== Protein-serine/threonine kinase (PDK3) in Macaca fascicularis ==

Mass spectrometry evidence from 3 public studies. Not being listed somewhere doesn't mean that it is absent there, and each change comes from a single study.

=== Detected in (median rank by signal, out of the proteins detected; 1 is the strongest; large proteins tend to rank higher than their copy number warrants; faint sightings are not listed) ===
- sperm	#330 of 1500 (1 study)
- cerebral cortex	#1900 of 5300 (1 study)
- spinal cord	#2400 of 5200 (1 study)

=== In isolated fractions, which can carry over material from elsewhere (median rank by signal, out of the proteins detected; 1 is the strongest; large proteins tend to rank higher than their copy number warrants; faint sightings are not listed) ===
- cerebral cortex, synaptosomes	#1200 of 7900 (1 study)